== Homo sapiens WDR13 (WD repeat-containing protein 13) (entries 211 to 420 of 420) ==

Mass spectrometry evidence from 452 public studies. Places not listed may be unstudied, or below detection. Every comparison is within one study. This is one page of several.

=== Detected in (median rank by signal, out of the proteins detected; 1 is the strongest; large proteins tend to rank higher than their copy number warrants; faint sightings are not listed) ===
- brain organoids (Homo sapiens with Oropouche virus): no. 3500 of 5200 (1 study)
- SK-OV-3 cells: no. 3400 of 4900 (1 study)
- hTERT RPE-1 cells: no. 4300 of 7800 (2 studies, 4000 to 4700)
- SW620 cells: no. 4000 of 6800 (3 studies, 4000 to 4600)
- Flp-In 293 cells: no. 4300 of 7700 (1 study)
- HCT116 cells: no. 4600 of 8700 (5 studies, 2300 to 5300)
- gingival fibroblasts (Homo sapiens with Human alphaherpesvirus 1): no. 3500 of 5200 (1 study)
- cervical squamous cell carcinoma cells: no. 3900 of 6300 (1 study)
- heart left ventricle: no. 3600 of 5500 (3 studies, 2100 to 4600)
- THP-1 macrophages (Homo sapiens with Vaccinia virus): no. 4200 of 7200 (1 study)
- DKFZ-BT40 cells: no. 3700 of 5600 (1 study)
- neural stem cells: no. 4500 of 8400 (2 studies, 4300 to 4700)
- BT-549 cells: no. 4100 of 7000 (1 study)
- pancreatic cancer cells: no. 3900 of 6300 (1 study)
- MCF-7 cells: no. 4300 of 7600 (10 studies, middle half 3800 to 4900)
- pericytes: no. 4000 of 6500 (1 study)
- induced hepatocytes: no. 3800 of 5900 (1 study)
- QBI-293 cells: no. 4200 of 7000 (1 study)
- neurons: no. 3800 of 5800 (1 study)
- NCI-H292 cells: no. 3900 of 6000 (1 study)
- liver: no. 3800 of 5800 (6 studies, 2300 to 4900)
- LM2 cells: no. 4300 of 7400 (1 study)
- RC-K8 cells: no. 4400 of 7800 (1 study)
- germinal vesicle oocytes: no. 3900 of 6000 (1 study)
- T47D cells: no. 4100 of 6900 (1 study)
- colon organoids: no. 4300 of 7500 (1 study)
- MCF10A cells: no. 4300 of 7400 (3 studies, 3700 to 4700)
- naive T cells: no. 3700 of 5400 (1 study)
- HUVEC: no. 4600 of 8500 (3 studies, 3200 to 5600)
- COR-L24 cells: no. 4600 of 8500 (1 study)
- colorectal cancer organoids: no. 4000 of 6400 (1 study)
- MRC-5 cells (Homo sapiens with Simian adenovirus Y25 with Severe acute respiratory syndrome coronavirus 2): no. 3900 of 5900 (1 study)
- RCC4 cells: no. 4000 of 6300 (1 study)
- MM.1S cells: no. 3700 of 5400 (1 study)
- VL-17A cells: no. 3900 of 6100 (1 study)
- low-grade serous ovarian carcinoma cell lines: no. 3700 of 5500 (1 study)
- SKOV3-IP1 cells: no. 4000 of 6300 (1 study)
- MRC-5 cells: no. 3900 of 5900 (1 study)
- liver spheroids: no. 3900 of 5900 (1 study)
- HCT-15 cells: no. 3700 of 5400 (1 study)
- 1321N1 cells: no. 5300 of 11000 (1 study)
- luminal progenitor cells: no. 3900 of 5800 (1 study)
- THP-1 macrophages: no. 3800 of 5600 (3 studies, 3500 to 3800)
- U2OS cells: no. 4500 of 7600 (5 studies, 3400 to 5300)
- iPSC-derived neural cells: no. 4700 of 8300 (1 study)
- pancreatic neuroendocrine neoplasm: no. 4300 of 7000 (1 study)
- double-positive cells: no. 3900 of 5800 (1 study)
- pelvis: no. 3800 of 5400 (1 study)
- colon: no. 3900 of 5800 (2 studies, 3300 to 4500)
- tumor pericytes: no. 3900 of 5600 (1 study)
- HFFF2 cells: no. 4200 of 6700 (1 study)
- MIA PaCa-2 cells: no. 4300 of 7000 (3 studies, 4100 to 4600)
- HepG2 cells: no. 4700 of 8200 (4 studies, 1300 to 5500)
- mobilized peripheral blood CD34+ cells: no. 4700 of 8300 (1 study)
- DKFZ-BT66 cells: no. 3900 of 5700 (1 study)
- SH-SY5Y cells: no. 4800 of 8600 (8 studies, middle half 4700 to 5300)
- THP-1 cells: no. 4200 of 6400 (3 studies, 380 to 4800)
- HEK293 Flp-In cells: no. 4800 of 8400 (1 study)
- microglia: no. 4500 of 7200 (1 study)
- K562 cells: no. 4600 of 7600 (4 studies, 4200 to 5200)
- KM12SM cells: no. 4300 of 6700 (1 study)
- PSN1 cells: no. 5000 of 8900 (1 study)
- synovial fibroblasts: no. 4100 of 6000 (1 study)
- A549 cells (Homo sapiens with Influenza A virus): no. 5000 of 8800 (2 studies, 4100 to 5800)
- cultured cancer cells: no. 4800 of 8300 (1 study)
- Huh7 cells (Homo sapiens with MERS coronavirus): no. 4400 of 6900 (1 study)
- metastatic pancreatic ductal adenocarcinoma tumor: no. 4500 of 7000 (1 study)
- NCI-H2030 cells: no. 4200 of 6200 (1 study)
- lymphoma cell lines: no. 5100 of 9100 (1 study)
- JJN-3 cells: no. 4900 of 8400 (1 study)
- GAMG cells: no. 4600 of 7400 (1 study)
- MelJuSo cells: no. 4400 of 6700 (1 study)
- TIG-3 cells: no. 4400 of 6700 (1 study)
- BLM cells: no. 4800 of 7700 (1 study)
- induced pluripotent stem cells: no. 4900 of 8000 (9 studies, middle half 4500 to 5400)
- LPS141 cells: no. 5000 of 8200 (1 study)
- pericytes (Homo sapiens with Severe acute respiratory syndrome coronavirus 2): no. 4400 of 6500 (1 study)
- BE(2)-C cells: no. 4700 of 7400 (1 study)
- EBC-1 cells: no. 4600 of 7100 (1 study)
- HAP1 cells: no. 4800 of 7600 (5 studies, 4400 to 5700)
- iPSC-derived macrophages: no. 5200 of 9100 (1 study)
- LNCaP AI cells: no. 4500 of 6700 (1 study)
- cholangiocytes: no. 4800 of 7500 (1 study)
- pericytes (Homo sapiens with Human immunodeficiency virus 1 with Severe acute respiratory syndrome coronavirus 2): no. 4500 of 6500 (1 study)
- Jurkat cells: no. 4800 of 7500 (5 studies, 4100 to 6200)
- leukemic stem/progenitor cells: no. 4900 of 7800 (1 study)
- blood outgrowth endothelial cells: no. 5100 of 8300 (1 study)
- Ishikawa cells: no. 4600 of 6800 (1 study)
- liver endothelial cells: no. 5100 of 8400 (1 study)
- SK-MEL-2 cells: no. 4500 of 6600 (1 study)
- kidney endothelial cells: no. 5200 of 8500 (1 study)
- endothelial colony forming cells: no. 5100 of 8300 (1 study)
- RKO cells: no. 4800 of 7300 (2 studies, 4700 to 4900)
- HFFF2 cells (Homo sapiens with Human betaherpesvirus 5): no. 4700 of 6800 (1 study)
- EA.hy926 cells: no. 5000 of 7900 (2 studies, 4700 to 5300)
- HT-1080 cells: no. 5200 of 8500 (2 studies, 5000 to 5500)
- SNU-423 cells: no. 4600 of 6600 (1 study)
- hippocampal graft (Homo sapiens with Mus musculus): no. 5000 of 7600 (1 study)
- KCNR cells: no. 5300 of 8700 (1 study)
- SK-MEL-147 cells: no. 5100 of 8000 (1 study)
- KM12C cells: no. 4700 of 6800 (1 study)
- cancer cell lines: no. 4900 of 7300 (1 study)
- lung endothelial cells: no. 5300 of 8500 (1 study)
- MAST109 cells: no. 5400 of 8700 (1 study)
- OCI-Ly1 cells: no. 5100 of 7900 (1 study)
- HFFF-TERT fibroblasts (Homo sapiens with Human betaherpesvirus 5): no. 5100 of 7800 (1 study)
- urothelial cells: no. 5100 of 7500 (1 study)
- cardiac endothelial cells: no. 5400 of 8400 (1 study)
- WM239A cells: no. 5000 of 7200 (1 study)
- urothelial cells (Homo sapiens with BK polyomavirus): no. 5100 of 7500 (1 study)
- Mast97 cells: no. 5500 of 8700 (1 study)
- foreskin fibroblasts: no. 5100 of 7200 (1 study)
- OPM-2 cells: no. 5400 of 8100 (1 study)
- aortic endothelial cells: no. 5600 of 8600 (1 study)
- renal proximal tubular epithelial cells (Homo sapiens with BK polyomavirus): no. 5200 of 7500 (1 study)
- renal proximal tubular epithelial cells: no. 5300 of 7500 (1 study)
- SNU-C5 cells (Homo sapiens with Escherichia coli): no. 5900 of 9100 (1 study)
- embryoid bodies: no. 6000 of 9500 (1 study)
- trophectoderm-like cells: no. 5800 of 8600 (1 study)
- brain endothelial cells: no. 5700 of 8500 (1 study)
- LP-1 cells: no. 5600 of 8100 (1 study)
- Flp-In T-REx 293 cells: no. 5700 of 8300 (1 study)

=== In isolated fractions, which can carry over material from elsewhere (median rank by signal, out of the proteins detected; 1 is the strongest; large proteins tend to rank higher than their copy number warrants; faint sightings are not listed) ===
- angular gyrus, sarkosyl-insoluble fraction: no. 870 of 7500 (1 study)
- frontal cortex, sarkosyl-insoluble fraction: no. 480 of 2100 (1 study)

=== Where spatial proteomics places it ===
- cytosol, including cytoskeleton (UniProt gives nucleus): HCC827 cells, NCI-H322 cells, U251 cells
- cytosol: SGBS adipocytes, SGBS preadipocytes

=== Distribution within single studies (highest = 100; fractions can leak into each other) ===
- thyroid cancer cells 100, large intestine cancer cell lines 77, stomach cancer cell lines 77, prostate cancer cell lines 73, down to biliary tract cancer cell lines 40
- TT cells 100, COR-L24 cells 53, KYSE-270 cells 20, SU.86.86 cells 14
- SNU-387 cells 100, PLC/PRF/5 cells 48, HLE cells 47, HLF cells 46, down to Hep3B cells 17
- NCI-H1975 cells 100, SK-MEL-2 cells 55, A431 cells 53, MCF7 cells 43, down to SK-MEL-147 cells 29
- SNU-387 cells 100, PLC/PRF/5 cells 49, HLE cells 48, HLF cells 47, down to Hep3B cells 17
- MOLM-16 cells 100, NOMO-1 cells 52, K562 cells 42

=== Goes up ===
- 22Rv1 prostate cancer cells vs benign RWPE-1 cells, both in MEM [human 22Rv1 prostate cancer cells vs human RWPE-1 benign prostate epithelial cells]: 1.5× (n=3)
- dexamethasone (1 µM, 48 h) vs untreated [human A549 lung adenocarcinoma cells]: 1.6× (n=4)
- paraquat (100 µM, 24 h) vs untreated [primary human brain microvascular endothelial cells]: quantified only in paraquat (n=3)
- SARS-CoV-2 infection (24 h) vs mock [human Calu-3 cells]: 1.7× (n=3)
- cortical organoids (IDMA medium) vs undifferentiated iPSCs [10-week cortical organoids differentiated from human induced pluripotent stem cells vs human induced pluripotent stem cells (UCLiOO017-A-1 line)]: 5.7× (n=3)
- cortical organoids (BrainPhys medium) vs undifferentiated iPSCs [10-week cortical organoids differentiated from human induced pluripotent stem cells vs human induced pluripotent stem cells (UCLiOO017-A-1 line)]: 4.2× (n=3)
- 14 days of differentiation (PBS) vs undifferentiated [human neural stem cells differentiated in culture for 14 days vs human neural stem cells in culture]: 1.6× (n=3)
- embryoid bodies vs iPSCs [embryoid bodies differentiated from human hi12 iPSCs vs human hi12 induced pluripotent stem cells]: 1.4× (n=3)
- embryoid body differentiation vs undifferentiated stem cells [embryoid bodies differentiated from human HS980 embryonic stem cells vs human HS980 embryonic stem cells]: 1.5× (n=3)
- BRG1 knockout after 8 months vs early time point [human HCT116 colorectal cancer cells]: 1.3× (n=2)
- PHD2 and GSTP1 double knockout vs control [human HT29 colorectal cancer cells]: 1.5× (n=3)
- induced hepatocytes vs iPSCs, both control [induced hepatocytes differentiated from human iPSCs in culture vs human induced pluripotent stem cells]: 2.2× (n=5)
- Ngn2-induced neurons (18 days) vs hiPSCs [human hiPSC-derived Ngn2-induced neurons vs human hiPSCs]: 5.1× (n=2)
- day 4 vs day 0 of neuronal differentiation [H9 human embryonic stem cells differentiating into induced neurons by NGN2 induction]: 1.7× (n=2)
- day 6 vs day 0 of neuronal differentiation [H9 human embryonic stem cells differentiating into induced neurons by NGN2 induction]: 1.6× (n=2)
- day 8 vs day 0 of neuronal differentiation [H9 human embryonic stem cells differentiating into induced neurons by NGN2 induction]: 2.2× (n=2)
- day 10 vs day 0 of neuronal differentiation [H9 human embryonic stem cells differentiating into induced neurons by NGN2 induction]: 2.2× (n=2)
- day 12 vs day 0 of neuronal differentiation [H9 human embryonic stem cells differentiating into induced neurons by NGN2 induction]: 2.2× (n=2)
- day 7 of neuronal induction vs undifferentiated iPSCs [human iPSC-derived cells carrying doxycycline-inducible NGN2, cultured feeder-free]: 3.6× (n=3)
- day 14 of neuronal induction vs undifferentiated iPSCs [human iPSC-derived cells carrying doxycycline-inducible NGN2, cultured feeder-free]: 3.4× (n=3)
- iPSC-derived endothelial cells (day 21) vs undifferentiated iPSCs [human iPSC-derived endothelial cells vs human induced pluripotent stem cells]: 2.5× (n=3)
- day 17 of differentiation vs day 0 [human induced pluripotent stem cells differentiated into keratinocytes in culture]: 2.1× (n=5)
- day 7 of neuronal differentiation vs undifferentiated iPSCs [human KOLF2.1J iPSCs differentiated into neurons in culture]: 4× (n=5)
- day 10 of neuronal differentiation vs undifferentiated iPSCs [human KOLF2.1J iPSCs differentiated into neurons in culture]: 4.7× (n=5)
- day 14 of neuronal differentiation vs undifferentiated iPSCs [human KOLF2.1J iPSCs differentiated into neurons in culture]: 5.6× (n=5)
- day 21 of neuronal differentiation vs undifferentiated iPSCs [human KOLF2.1J iPSCs differentiated into neurons in culture]: 5.9× (n=5)
- day 28 of neuronal differentiation vs undifferentiated iPSCs [human KOLF2.1J iPSCs differentiated into neurons in culture]: 6.9× (n=5)
- day 9 of differentiation vs day 0 iPSCs [human Ff-I01 iPSCs differentiated into hepatocyte-like cells in 2D culture]: 1.4× (n=3)
- day 11 of differentiation vs day 0 iPSCs [human Ff-I01 iPSCs differentiated into hepatocyte-like cells in 2D culture]: 1.4× (n=3)
- day 13 of differentiation vs day 0 iPSCs [human Ff-I01 iPSCs differentiated into hepatocyte-like cells in 2D culture]: 1.9× (n=3)
- day 17 of differentiation vs day 0 iPSCs [human Ff-I01 iPSCs differentiated into hepatocyte-like cells in 2D culture]: 4.2× (n=2)
- day 21 of differentiation vs day 0 iPSCs [human Ff-I01 iPSCs differentiated into hepatocyte-like cells in 2D culture]: 2.7× (n=3)
- day 15 of differentiation vs day 0, wild type [human LUHMES cells differentiated towards neurons in culture]: quantified only in WT day 15 (n=3)
- 5 uM brequinar (7 days) vs DMSO [human PaTu-8902 pancreatic cancer cells]: 1.6× (n=3)
- day 3 vs day 0 of neuronal induction, 2D culture [human ReNcell neural stem cells differentiated into neurons]: 1.6× (n=2)
- day 8 vs day 0 of neuronal induction, 2D culture [human ReNcell neural stem cells differentiated into neurons]: 1.7× (n=2)
- day 18 vs day 0 of neuronal induction, 2D culture [human ReNcell neural stem cells differentiated into neurons]: 1.9× (n=2)
- PMA-differentiated M0 macrophages vs undifferentiated THP-1 monocytes [PMA-differentiated human THP-1 macrophages vs human THP-1 cells]: 2.1× (n=3)
- TA shRNA knockdown vs wild type (10 days) [human WaGa Merkel cell carcinoma cells]: 1.7× (n=3)

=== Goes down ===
- EBV infection (4 days) vs uninfected [primary B cells isolated from human peripheral blood and cultured]: 1.6× (n=3)
- EBV infection (7 days) vs uninfected [primary B cells isolated from human peripheral blood and cultured]: 1.8× (n=3)
- c9+FTLD-TDP vs healthy control [brain tissue from human donors]: 5.9× (n=10)
- cerebral amyloid angiopathy vs non-demented controls (Braak 0-3) [frontal cortex tissue homogenates from human donors]: 2.2× (n=5)
- chronic heat stress 39 °C for 1 day vs 37 °C, wild type [human HEK293T cells]: 1.6× (n=3)
- iPSC 201B7 vs parental dermal fibroblasts [human induced pluripotent stem cells 201B7 vs human dermal fibroblasts HDF1388 in culture]: 2.1× (n=3)
- signet ring carcinoma cells vs non-cancerous epithelial cells [laser-microdissected cells from formalin-fixed prostate tissue of a patient with signet ring cell carcinoma]: 1.6× (n=3)
- 10 µM ALGERNON (72 h) vs untreated [human U251 glioblastoma cells]: 1.5× (n=3)

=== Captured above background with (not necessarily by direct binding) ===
- miniTurbo-CSNK1G1 (30 min biotin) vs miniTurbo-V5 alone (60 min biotin) [streptavidin pull-downs from human HEK293T cells]: quantified only in CK1γ1 bait (n=3)
- IFNAR1-TurboID vs Lyn11-GFP-TurboID, both with IFN-α2 for 20 min [streptavidin pull-downs of biotinylated proteins from human MRC-5/hTERT lung fibroblasts expressing TurboID fusions]: quantified only in IFNAR1 20 min (n=3)
- IFNAR1-TurboID vs Lyn11-GFP-TurboID, both with IFN-α2 for 60 min [streptavidin pull-downs of biotinylated proteins from human MRC-5/hTERT lung fibroblasts expressing TurboID fusions]: quantified only in IFNAR1 60 min (n=3)
- surface-biotinylated capture vs control capture, hypoxia [streptavidin pull-downs from patient-derived glioblastoma culture U3017MG]: quantified only in Surface hypoxia (n=3)
- APEX2-ULK1 wild type vs APEX2 alone, both tethered to mitochondria [APEX2 proximity-labelling streptavidin pull-downs from human U2OS Flp-In T-REx cells expressing mitochondria-anchored FRB-FIS1]: quantified only in ULK1 wild-type (n=3)

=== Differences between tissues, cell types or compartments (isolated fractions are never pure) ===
- primary adipocytes vs stromal vascular fraction [Homo sapiens]: 2.3× higher (n=7)
- density fraction 4 (endo-lysosomal-enriched EVs) vs fraction 1 (plasma membrane-enriched EVs) [extracellular vesicles isolated by density gradient from postmortem brain tissue of individuals with Alzheimer's disease]: 2.3× higher (n=8)
- cortical plate vs ventricular zone [microdissected layers of human developing neocortex]: 2.5× higher (n=4, technical repeats)
- FOXJ1-positive vs FOXJ1-negative epithelium [laser-microdissected epithelial cells from human fallopian tube lesions and high-grade serous carcinoma]: 1.5× higher (n=25)
- nuclear vs cytoplasmic fraction, mock-infected [Homo sapiens foreskin fibroblasts]: 2.2× lower (n=3)
- HLE cells vs PH5CH hepatocytes [Homo sapiens]: 1.5× higher (n=3)
- HUVECs vs iPSCs [Homo sapiens]: 2.5× higher (n=3)
- white matter vs cortex in control brain [laser-microdissected formalin-fixed post-mortem human brain tissue]: 2.8× lower (n=3)

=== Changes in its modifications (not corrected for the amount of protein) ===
- S111 and/or S116 phosphorylation (Q9H1Z4): okadaic acid vs untreated [human retinal pigment epithelial cells]: 2.2× higher (n=3)
- S113 phosphorylation (Q9H1Z4): CRP-XL (10 µg/ml, 5 min) vs resting [washed blood platelets from healthy adult volunteers]: 2.3× lower (n=5)
- S113 phosphorylation (Q9H1Z4): 10% serum (10 min) vs untreated [human HaCaT cells]: 42× lower (n=4)
- S113 phosphorylation (Q9H1Z4): monkeypox virus infection (12 h) vs mock [human foreskin fibroblast HFF-1 cells]: 2.2× lower (n=5)
- S113 phosphorylation (Q9H1Z4): 10% serum (10 min) vs untreated [human MIA PaCa-2 cells]: 32× lower (n=4)
- S113 phosphorylation (Q9H1Z4): 10% serum (10 min) vs untreated [human ML-1 cells]: 8.7× lower (n=4)
- S116 phosphorylation (Q9H1Z4): monkeypox virus infection (12 h) vs mock [human foreskin fibroblast HFF-1 cells]: 2.2× lower (n=5)
- S70 phosphorylation (Q9H1Z4): hypoxia and glucose deprivation vs normoxia and glucose-replete [human 5637 bladder cancer cells]: 2.5× higher (n=3)
- S70 phosphorylation (Q9H1Z4): 30 min anti-IgM stimulation vs unstimulated, both with DMSO solvent [human BL-2 Burkitt lymphoma cells]: 1.4× lower (n=2)
- S70 and/or S74 phosphorylation (Q9H1Z4): insulin (10 nM, 15 min) vs unstimulated [human SH-SY5Y neuroblastoma cells, serum-starved for 4 h]: 2.5× lower (n=5)
- S70 and/or S74 phosphorylation (Q9H1Z4): IGF-1 (10 nM, 15 min) vs unstimulated [human SH-SY5Y neuroblastoma cells, serum-starved for 4 h]: 2.2× lower (n=6)
- S70 and/or S74 phosphorylation (Q9H1Z4): 1Ins analog (10 nM, 15 min) vs unstimulated [human SH-SY5Y neuroblastoma cells, serum-starved for 4 h]: 2.8× lower (n=6)
- S70 and/or S74 phosphorylation (Q9H1Z4): 10 µM ALGERNON (72 h) vs untreated [human U251 glioblastoma cells]: 1.7× lower (n=4)
- S70 and/or S74 phosphorylation (Q9H1Z4): DYRK1A knockdown (doxycycline 72 h) vs same cells without doxycycline [human U251 glioblastoma cells carrying doxycycline-inducible shRNA]: 2.7× lower (n=4)
- S70 and/or S74 phosphorylation (Q9H1Z4): DYRK1A shRNA vs scramble control, both with doxycycline for 72 h [human U251 glioblastoma cells carrying doxycycline-inducible shRNA]: 2.5× lower (n=4)
- S74 phosphorylation (Q9H1Z4): hypoxia and glucose deprivation vs normoxia and glucose-replete [human 5637 bladder cancer cells]: 2.7× higher (n=3)
- S79 phosphorylation (Q9H1Z4): 10% serum (10 min) vs untreated [human cardiac myocytes (HCM) in culture]: 2× lower (n=4)
- S79 phosphorylation (Q9H1Z4): PIM3 overexpression vs control [human liver cancer cells]: 2.5× higher (n=3)